## Mus musculus Cyp17a1 Steroid 17-alpha-hydroxylase/17,20 lyase

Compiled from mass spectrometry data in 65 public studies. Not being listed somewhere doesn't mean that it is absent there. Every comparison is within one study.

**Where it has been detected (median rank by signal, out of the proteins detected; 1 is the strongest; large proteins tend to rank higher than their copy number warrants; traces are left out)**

- testis  rank 130 of 5200 (9 studies, middle half 35 to 200)
- hepatocytes  rank 2300 of 7100 (2 studies, 1600 to 2900)
- liver  rank 1900 of 5200 (40 studies, middle half 1100 to 2800)
- spermatocytes  rank 2700 of 7000 (1 study)
- spermatogonia  rank 2900 of 7300 (1 study)
- round spermatids  rank 3800 of 6100 (2 studies, 3000 to 4700)

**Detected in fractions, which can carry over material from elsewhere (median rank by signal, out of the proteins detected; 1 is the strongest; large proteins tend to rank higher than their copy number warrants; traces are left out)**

- testis, 80S ribosomes  rank 78 of 1400 (1 study)
- placenta, extracellular vesicles  rank 210 of 1200 (1 study)
- liver, membranes  rank 630 of 3500 (1 study)
- liver, mitochondria  rank 620 of 2700 (1 study)
- liver, cytoplasm  rank 1200 of 6600 (1 study)
- liver, nuclear extract  rank 1900 of 6500 (1 study)

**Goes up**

- membrane fraction of bone marrow cells from INR leukemic mice co-cultured with bone marrow endothelial cells; Compound 27 Elovl1 inhibitor (7 days) vs vehicle: 2.4-fold (n=3)
- liver of C57BL/6N-background mice; Apc/Smad4 intestinal cancer cachexia vs wild-type littermates, females: 2-fold (n=2)
- liver of C57BL/6N-background mice; Apc/Smad4 intestinal cancer cachexia vs wild-type littermates, males: 1.7-fold (n=2)
- liver of BALB/c nude mice; SEKI melanoma xenograft cachexia vs tumour-free controls, females: 2.2-fold (n=2)
- liver of BALB/c nude mice; SEKI melanoma xenograft cachexia vs tumour-free controls, males: 2.3-fold (n=2)
- liver of mice; CDAHFD vs regular chow: 1.6-fold (n=6)
- liver of male C57BL/6 mice; CCl4 vs olive oil control: 1.8-fold (n=3)
- liver of C57BL/6J mice; 4 weeks vs 1 week of age: quantified only in 4 weeks (n=10)
- liver of female Lal-/- (lysosomal acid lipase-deficient) mice; lanifibranor (30 mg/kg, 21 days) vs vehicle: 3-fold (n=4)
- liver of male C57BL/6J mice; cold (5 °C) vs thermoneutral (30 °C), 3 weeks: 3.1-fold (n=8)
- liver of adult male CD2F1 mice; C26 tumour-bearing cachexia vs PBS control, both vehicle-treated: 4.8-fold (n=4)
- liver of mice; long-acting glucagon analogue vs vehicle, chow diet: 44-fold (n=4)
- liver of mice; long-acting glucagon analogue vs vehicle, wild type on high-fat diet: 55-fold (n=4)
- liver of mice; high-fat diet vs normal chow diet: 2.9-fold (n=8)
- liver of mice; treadmill exercise training vs sedentary, both on a high-fat diet: 2.1-fold (n=8)
- testes of adult mice; Mov10l1 conditional knockout vs littermate control: 1.6-fold (n=5)

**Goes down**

- livers of adult female mice after 24 h fasting; hepatocyte Tsc1 knockout with RagA GTP vs wild type: 2.4-fold (n=4)
- back skin of adult mice; imiquimod with vehicle gel vs vehicle gel only: 3.5-fold (n=6)
- sorted male germ cells from mouse testis; zygotene vs leptotene spermatocytes: 2-fold (n=3)
- testis of 11-month-old male mice; human aromatase overexpression (AROM+) vs wild type: 22-fold (n=3)

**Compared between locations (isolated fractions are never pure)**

- Mus musculus nuclear extract; lung vs liver, ZT7: quantified only in Liver ZT7 (n=3)
- Mus musculus nuclear extract; lung vs liver, ZT10: quantified only in Liver ZT10 (n=3)